== LAM1, Membrane-anchored lipid-binding protein LAM1, Saccharomyces cerevisiae ==

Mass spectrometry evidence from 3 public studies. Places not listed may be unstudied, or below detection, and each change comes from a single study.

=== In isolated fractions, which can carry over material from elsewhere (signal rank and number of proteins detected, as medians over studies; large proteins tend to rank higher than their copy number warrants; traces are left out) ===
- cultured cells, ER membranes, Rtn1 immunoisolation	#120 of 1600 (1 study)
- cultured cells, ER membranes, Elo3 immunoisolation	#260 of 2100 (1 study)
- cultured cells, carbonate-washed membranes	#390 of 2900 (1 study)
- cultured cells, crude membranes	#970 of 3500 (1 study)
- cultured cells, chromatin	#1300 of 4600 (1 study)

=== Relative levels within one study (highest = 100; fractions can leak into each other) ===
- fractions of cultured cells: ER membranes, Rtn1 immunoisolation 100, carbonate-washed membranes 19, crude membranes 8, whole 3

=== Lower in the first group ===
- 37 °C vs 23 °C in wild type [mitochondria isolated from Saccharomyces cerevisiae YPH499 cells]: 1.8× (n=4)

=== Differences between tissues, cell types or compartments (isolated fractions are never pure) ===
- Elo3-isolated ER membranes vs whole cell lysate [Saccharomyces cerevisiae cells expressing Elo3 bait grown in SCD complete medium]: 17× higher (n=3)
- Rtn1-isolated ER membranes vs whole cell lysate [Saccharomyces cerevisiae cells expressing Rtn1 bait grown in SCD complete medium]: 17× higher (n=3)